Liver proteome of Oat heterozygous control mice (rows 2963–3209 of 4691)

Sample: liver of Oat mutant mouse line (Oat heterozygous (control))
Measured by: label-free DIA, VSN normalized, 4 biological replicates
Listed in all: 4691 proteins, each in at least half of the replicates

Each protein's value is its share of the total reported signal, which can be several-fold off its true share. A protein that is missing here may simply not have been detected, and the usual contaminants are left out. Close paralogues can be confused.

| gene | description | abundance (ppm) |
| --- | --- | --- |
| Dipk2a | Divergent protein kinase domain 2A | 9 |
| Rptor | Regulatory-associated protein of mTOR | 9 |
| Snw1 | SNW domain-containing protein 1 | 9 |
| Mios | GATOR2 complex protein MIOS | 9 |
| Commd3 | COMM domain-containing protein 3 | 9 |
| Morf4l1 | Mortality factor 4-like protein 1 | 9 |
| Wasl | Actin nucleation-promoting factor WASL | 9 |
| Txn2 | Thioredoxin, mitochondrial | 9 |
| Sympk | Symplekin | 9 |
| Drg2 | Developmentally-regulated GTP-binding protein 2 | 8.9 |
| Nmd3 | 60S ribosomal export protein NMD3 | 8.9 |
| Exoc8 | Exocyst complex component 8 | 8.9 |
| Ankrd44 | Serine/threonine-protein phosphatase 6 regulatory ankyrin repeat subunit B | 8.9 |
| Ascc3 | Activating signal cointegrator 1 complex subunit 3 | 8.9 |
| Nufip2 | FMR1-interacting protein NUFIP2 | 8.9 |
| Mipep | Mitochondrial intermediate peptidase | 8.9 |
| Mest | Mesoderm-specific transcript protein | 8.9 |
| Stat5a | Signal transducer and activator of transcription 5A | 8.9 |
| Ppfibp2 | Liprin-beta-2 | 8.9 |
| Rap2c | Ras-related protein Rap-2c | 8.9 |
| Dtd2 | D-aminoacyl-tRNA deacylase 2 | 8.8 |
| Nif3l1 | NIF3-like protein 1 | 8.8 |
| Mrpl40 | Large ribosomal subunit protein mL40 | 8.8 |
| Cyp2d34 | Cytochrome P450, family 2, subfamily d, polypeptide 34 | 8.8 |
| Fas | Tumor necrosis factor receptor superfamily member 6 | 8.8 |
| Dnmt3a | DNA (cytosine-5)-methyltransferase 3A | 8.8 |
| Tiprl | TIP41-like protein | 8.8 |
| Cr1l | Complement component receptor 1-like protein | 8.8 |
| Supv3l1 | ATP-dependent RNA helicase SUPV3L1, mitochondrial | 8.8 |
| Nup98 | Nuclear pore complex protein Nup98-Nup96 | 8.7 |
| Ralb | Ras-related protein Ral-B | 8.7 |
| Exosc5 | Exosome complex component RRP46 | 8.7 |
| Mtfr1l | Mitochondrial fission regulator 1-like | 8.7 |
| Gripap1 | GRIP1-associated protein 1 | 8.7 |
| Os9 | Protein OS-9 | 8.7 |
| Tmem43 | Transmembrane protein 43 | 8.7 |
| Trip13 | Pachytene checkpoint protein 2 homolog | 8.7 |
| Tlcd2 | TLC domain-containing protein 2 | 8.7 |
| Rtn4ip1 | NAD(P)H oxidoreductase RTN4IP1, mitochondrial | 8.7 |
| Cwf19l1 | CWF19-like protein 1 | 8.6 |
| Mvd | Diphosphomevalonate decarboxylase | 8.6 |
| Nup210 | Nuclear pore membrane glycoprotein 210 | 8.6 |
| Abhd12 | Lysophosphatidylserine lipase ABHD12 | 8.6 |
| Adam10 | Disintegrin and metalloproteinase domain-containing protein 10 | 8.6 |
| Cnp | 2',3'-cyclic-nucleotide 3'-phosphodiesterase | 8.6 |
| Exoc5 | Exocyst complex component 5 | 8.6 |
| Nck1 | SH2/SH3 adapter protein Nck1 | 8.6 |
| Ttc39c | Tetratricopeptide repeat protein 39C | 8.6 |
| Atp6ap1 | V-type proton ATPase subunit S1 | 8.6 |
| Atp5pf | ATP synthase peripheral stalk subunit F6, mitochondrial | 8.6 |
| Ogfr | Opioid growth factor receptor | 8.6 |
| Akt2 | RAC-beta serine/threonine-protein kinase | 8.6 |
| Snca | Alpha-synuclein | 8.6 |
| Rabggtb | Geranylgeranyl transferase type-2 subunit beta | 8.5 |
| Palld | Palladin | 8.5 |
| Gda | Guanine deaminase | 8.5 |
| Enpp1 | Ectonucleotide pyrophosphatase/phosphodiesterase family member 1 | 8.5 |
| Smarcd2 | SWI/SNF-related matrix-associated actin-dependent regulator of chromatin subfamily D member 2 | 8.4 |
| Atad2 | ATPase family AAA domain-containing protein 2 | 8.4 |
| Prkaa1 | 5'-AMP-activated protein kinase catalytic subunit alpha-1 | 8.4 |
| Dop1b | Protein DOP1B | 8.4 |
| Timmdc1 | Complex I assembly factor TIMMDC1, mitochondrial | 8.4 |
| Gpld1 | Phosphatidylinositol-glycan-specific phospholipase D | 8.4 |
| Map2k3 | Dual specificity mitogen-activated protein kinase kinase 3 | 8.4 |
| Glipr2 | Golgi-associated plant pathogenesis-related protein 1 | 8.4 |
| Gnl3 | Guanine nucleotide-binding protein-like 3 | 8.4 |
| Ngly1 | Peptide-N(4)-(N-acetyl-beta-glucosaminyl)asparagine amidase | 8.4 |
| Ergic1 | Endoplasmic reticulum-Golgi intermediate compartment protein 1 | 8.3 |
| Rock2 | Rho-associated protein kinase 2 | 8.3 |
| Csl | Citrate synthase | 8.3 |
| Tmx4 | Thioredoxin-related transmembrane protein 4 | 8.3 |
| Agfg2 | Arf-GAP domain and FG repeat-containing protein 2 | 8.3 |
| Cutc | Copper homeostasis protein cutC homolog | 8.3 |
| Myo6 | Unconventional myosin-VI | 8.3 |
| Hexim1 | Protein HEXIM1 | 8.3 |
| Igbp1 | Immunoglobulin-binding protein 1 | 8.3 |
| Vtn | Vitronectin | 8.2 |
| Zc3h11a | Zinc finger CCCH domain-containing protein 11A | 8.2 |
| Apoa5 | Apolipoprotein A-V | 8.2 |
| Otud6b | Deubiquitinase OTUD6B | 8.2 |
| Ppp4c | Serine/threonine-protein phosphatase 4 catalytic subunit | 8.2 |
| Sorbs3 | Vinexin | 8.2 |
| Utp18 | U3 small nucleolar RNA-associated protein 18 homolog | 8.2 |
| Nudt21 | Cleavage and polyadenylation specificity factor subunit 5 | 8.2 |
| Dglucy | D-glutamate cyclase, mitochondrial | 8.2 |
| Plin2 | Perilipin-2 | 8.2 |
| Ncdn | Neurochondrin | 8.2 |
| Zc3h4 | Zinc finger CCCH domain-containing protein 4 | 8.2 |
| Snx18 | Sorting nexin-18 | 8.1 |
| Rab3gap1 | Rab3 GTPase-activating protein catalytic subunit | 8.1 |
| Rap1gds1 | Rap1 GTPase-GDP dissociation stimulator 1 | 8.1 |
| Bcl2l1 | Bcl-2-like protein 1 | 8.1 |
| Poglut1 | Protein O-glucosyltransferase 1 | 8.1 |
| Lrrfip2 | Leucine-rich repeat flightless-interacting protein 2 | 8.1 |
| Fmo2 | Dimethylaniline monooxygenase [N-oxide-forming] 2 | 8.1 |
| Paip1 | Polyadenylate-binding protein-interacting protein 1 | 8.1 |
| Gcc1 | GRIP and coiled-coil domain-containing protein 1 | 8.1 |
| Dqx1 | ATP-dependent RNA helicase homolog DQX1 | 8 |
| Cisd2 | CDGSH iron-sulfur domain-containing protein 2 | 8 |
| Cygb | Cytoglobin | 8 |
| Ppp4r1 | Serine/threonine-protein phosphatase 4 regulatory subunit 1 | 8 |
| Apip | Methylthioribulose-1-phosphate dehydratase | 8 |
| Icam1 | Intercellular adhesion molecule 1 | 8 |
| Cdc16 | Cell division cycle protein 16 homolog | 8 |
| Thoc1 | THO complex subunit 1 | 8 |
| Exoc4 | Exocyst complex component 4 | 8 |
| Mrpl45 | Large ribosomal subunit protein mL45 | 8 |
| Inpp5b | Type II inositol 1,4,5-trisphosphate 5-phosphatase | 8 |
| Aqr | RNA helicase aquarius | 8 |
| Bltp3b | Bridge-like lipid transfer protein family member 3B | 8 |
| Chmp4b | Charged multivesicular body protein 4b | 7.9 |
| Washc1 | WASH complex subunit 1 | 7.9 |
| Myo5b | Unconventional myosin-Vb | 7.9 |
| Ptgr1 | Prostaglandin reductase 1 | 7.9 |
| Ctu2 | Cytoplasmic tRNA 2-thiolation protein 2 | 7.9 |
| Nme1 | Nucleoside diphosphate kinase A | 7.9 |
| Myef2 | Myelin expression factor 2 | 7.9 |
| Erlec1 | Endoplasmic reticulum lectin 1 | 7.9 |
| Crlf3 | Cytokine receptor-like factor 3 | 7.9 |
| Cog1 | Conserved oligomeric Golgi complex subunit 1 | 7.9 |
| Atg16l1 | Autophagy-related protein 16-1 | 7.9 |
| Fkbp10 | Peptidyl-prolyl cis-trans isomerase FKBP10 | 7.9 |
| Ndst1 | Bifunctional heparan sulfate N-deacetylase/N-sulfotransferase 1 | 7.8 |
| Vbp1 | Prefoldin subunit 3 | 7.8 |
| Sdhd | Succinate dehydrogenase [ubiquinone] cytochrome b small subunit, mitochondrial | 7.8 |
| Ubap2 | Ubiquitin-associated protein 2 | 7.8 |
| Ptpn9 | Tyrosine-protein phosphatase non-receptor type 9 | 7.8 |
| Crybg1 | Crystallin beta-gamma domain-containing 1 | 7.8 |
| Dtymk | Thymidylate kinase | 7.7 |
| Q9CRC3 | UPF0235 protein C15orf40 homolog | 7.7 |
| Larp4b | La-related protein 4B | 7.7 |
| Akap9 | A-kinase anchor protein 9 | 7.7 |
| Sash1 | SAM and SH3 domain-containing protein 1 | 7.7 |
| Tbc1d8b | TBC1 domain family member 8B | 7.7 |
| Rad21 | Double-strand-break repair protein rad21 homolog | 7.7 |
| Sumf2 | Inactive C-alpha-formylglycine-generating enzyme 2 | 7.7 |
| Tatdn1 | Deoxyribonuclease TATDN1 | 7.7 |
| Esyt2 | Extended synaptotagmin-2 | 7.6 |
| Sec62 | Translocation protein SEC62 | 7.6 |
| Dhx8 | ATP-dependent RNA helicase DHX8 | 7.6 |
| Chchd6 | MICOS complex subunit Mic25 | 7.6 |
| Uba7 | Ubiquitin-like modifier-activating enzyme 7 | 7.6 |
| Polrmt | DNA-directed RNA polymerase, mitochondrial | 7.6 |
| Sqle | Squalene monooxygenase | 7.6 |
| Btd | Biotinidase | 7.6 |
| Dpysl3 | Dihydropyrimidinase-related protein 3 | 7.6 |
| Zpr1 | Zinc finger protein ZPR1 | 7.6 |
| Mug1 | Murinoglobulin-1 | 7.6 |
| Wbp2 | WW domain-binding protein 2 | 7.6 |
| Adck1 | AarF domain-containing protein kinase 1 | 7.5 |
| Ndufaf2 | NADH dehydrogenase [ubiquinone] 1 alpha subcomplex assembly factor 2 | 7.5 |
| Arhgef7 | Rho guanine nucleotide exchange factor 7 | 7.5 |
| Sphk2 | Sphingosine kinase 2 | 7.5 |
| Gemin4 | Gem (Nuclear organelle) associated protein 4 | 7.5 |
| Col6a2 | Collagen alpha-2(VI) chain | 7.5 |
| Pde3b | cGMP-inhibited 3',5'-cyclic phosphodiesterase 3B | 7.5 |
| Atp6v1d | V-type proton ATPase subunit D | 7.5 |
| Abcg8 | ATP-binding cassette sub-family G member 8 | 7.5 |
| Ube4b | Ubiquitin conjugation factor E4 B | 7.5 |
| Dicer1 | Endoribonuclease Dicer | 7.5 |
| Pon2 | Serum paraoxonase/arylesterase 2 | 7.5 |
| Rfc2 | Replication factor C subunit 2 | 7.4 |
| Creld1 | Protein disulfide isomerase Creld1 | 7.4 |
| Chac2 | Putative glutathione-specific gamma-glutamylcyclotransferase 2 | 7.4 |
| Nfu1 | NFU1 iron-sulfur cluster scaffold homolog, mitochondrial | 7.4 |
| Zc3h18 | Zinc finger CCCH domain-containing protein 18 | 7.4 |
| Sin3a | Paired amphipathic helix protein Sin3a | 7.3 |
| Xpnpep3 | Xaa-Pro aminopeptidase 3 | 7.3 |
| Crbn | Protein cereblon | 7.3 |
| Gtf2b | Transcription initiation factor IIB | 7.3 |
| Ddx41 | Probable ATP-dependent RNA helicase DDX41 | 7.3 |
| Dido1 | Death-inducer obliterator 1 | 7.3 |
| Stat6 | Signal transducer and transcription activator 6 | 7.3 |
| Serpina1e | Alpha-1-antitrypsin 1-5 | 7.3 |
| Rheb | GTP-binding protein Rheb | 7.3 |
| Slc35d1 | Nucleotide sugar transporter SLC35D1 | 7.3 |
| Rab3gap2 | Rab3 GTPase-activating protein non-catalytic subunit | 7.2 |
| Itgb3 | Integrin beta-3 | 7.2 |
| Epn1 | Epsin-1 | 7.2 |
| Pkn2 | Serine/threonine-protein kinase N2 | 7.2 |
| Bola2 | BolA-like protein 2 | 7.2 |
| Cnpy4 | Protein canopy homolog 4 | 7.2 |
| Q6PIU9 | Uncharacterized protein FLJ45252 homolog | 7.2 |
| Urm1 | Ubiquitin-related modifier 1 | 7.2 |
| Kgd4 | Alpha-ketoglutarate dehydrogenase component 4 | 7.2 |
| Srsf4 | Serine/arginine-rich splicing factor 4 | 7.2 |
| Cideb | Lipid transferase CIDEB | 7.2 |
| Nbas | Neuroblastoma-amplified sequence | 7.2 |
| Aldh1a7 | Aldehyde dehydrogenase, cytosolic 1 | 7.2 |
| Dctn3 | Dynactin subunit 3 | 7.2 |
| Eloa | Elongin-A | 7.2 |
| F12 | Coagulation factor XII | 7.2 |
| Plbd2 | Putative phospholipase B-like 2 | 7.2 |
| Mcee | Methylmalonyl-CoA epimerase, mitochondrial | 7.2 |
| Smarcc2 | SWI/SNF complex subunit SMARCC2 | 7.2 |
| Wnk1 | Serine/threonine-protein kinase WNK1 | 7.2 |
| Septin1 | Septin-1 | 7.2 |
| Dmd | Dystrophin | 7.2 |
| Lmo7 | LIM domain only 7 | 7.2 |
| Slc27a4 | Long-chain fatty acid transport protein 4 | 7.1 |
| Raf1 | RAF proto-oncogene serine/threonine-protein kinase | 7.1 |
| Vps45 | Vacuolar protein sorting-associated protein 45 | 7.1 |
| Phykpl | 5-phosphohydroxy-L-lysine phospho-lyase | 7.1 |
| Kank1 | KN motif and ankyrin repeat domains 1 | 7.1 |
| Sigirr | Single Ig IL-1-related receptor | 7.1 |
| P10404 | MLV-related proviral Env polyprotein | 7.1 |
| Ube3c | Ubiquitin-protein ligase E3C | 7.1 |
| Atp6v0a1 | V-type proton ATPase 116 kDa subunit a 1 | 7.1 |
| Chmp6 | Charged multivesicular body protein 6 | 7 |
| Mrps2 | Small ribosomal subunit protein uS2m | 7 |
| Dnajc7 | DnaJ homolog subfamily C member 7 | 7 |
| Rbmxl1 | RNA binding motif protein, X-linked-like-1 | 7 |
| Map1s | Microtubule-associated protein 1S | 7 |
| Tmem186 | Transmembrane protein 186 | 7 |
| Dut | Deoxyuridine 5'-triphosphate nucleotidohydrolase | 7 |
| Aqp9 | Aquaporin-9 | 7 |
| Isca2 | Iron-sulfur cluster assembly 2 homolog, mitochondrial | 7 |
| Luc7l | Putative RNA-binding protein Luc7-like 1 | 7 |
| Prpf38a | Pre-mRNA-splicing factor 38A | 7 |
| Smc2 | Structural maintenance of chromosomes protein 2 | 7 |
| Mink1 | Misshapen-like kinase 1 | 7 |
| Me2 | NAD-dependent malic enzyme, mitochondrial | 7 |
| Zc3h14 | Zinc finger CCCH domain-containing protein 14 | 7 |
| Gata4 | Transcription factor GATA-4 | 7 |
| Ablim1 | Actin-binding LIM protein 1 | 6.9 |
| Slc35b2 | Adenosine 3'-phospho 5'-phosphosulfate transporter 1 | 6.9 |
| Eif2b1 | Translation initiation factor eIF2B subunit alpha | 6.9 |
| Tbc1d9b | TBC1 domain family member 9B | 6.9 |
| Tmod3 | Tropomodulin-3 | 6.9 |
| Coq8b | Atypical kinase COQ8B, mitochondrial | 6.9 |
| Arhgap5 | Rho GTPase-activating protein 5 | 6.9 |
| Nek9 | Serine/threonine-protein kinase Nek9 | 6.9 |
| Spg7 | Mitochondrial inner membrane m-AAA protease component paraplegin | 6.9 |
| Gsk3b | Glycogen synthase kinase-3 beta | 6.9 |
| Dhx30 | ATP-dependent RNA helicase DHX30 | 6.9 |
| Rdh10 | Retinol dehydrogenase 10 | 6.9 |
| Slco2a1 | Solute carrier organic anion transporter family member 2A1 | 6.9 |
| Atp7b | Copper-transporting ATPase 2 | 6.9 |
| Syne1 | Nesprin-1 | 6.9 |
| Smarcc1 | SWI/SNF complex subunit SMARCC1 | 6.8 |
| Parl | Presenilin-associated rhomboid-like protein, mitochondrial | 6.8 |
| Plod1 | Procollagen-lysine,2-oxoglutarate 5-dioxygenase 1 | 6.8 |
| Pi4k2a | Phosphatidylinositol 4-kinase type 2-alpha | 6.8 |
| Hnrnph3 | Heterogeneous nuclear ribonucleoprotein H3 | 6.8 |
| Ints7 | Integrator complex subunit 7 | 6.8 |
| Ahctf1 | Protein ELYS | 6.8 |
| Atxn3 | Ataxin-3 | 6.8 |